== Neurochondrin (NCDN), Bos taurus ==

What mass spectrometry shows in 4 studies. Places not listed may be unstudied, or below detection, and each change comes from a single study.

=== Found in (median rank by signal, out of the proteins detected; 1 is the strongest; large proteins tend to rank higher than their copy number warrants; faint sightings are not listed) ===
- cerebral cortex — no. 220 of 1200 (1 study)
- arcuate nucleus — no. 670 of 4300 (1 study)
- vitreous humor — no. 540 of 1200 (1 study)
- testis — no. 3000 of 4400 (1 study)

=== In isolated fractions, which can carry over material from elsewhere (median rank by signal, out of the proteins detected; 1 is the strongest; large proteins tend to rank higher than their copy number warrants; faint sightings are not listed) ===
- vitreous humor, extracellular vesicles — no. 130 of 970 (1 study)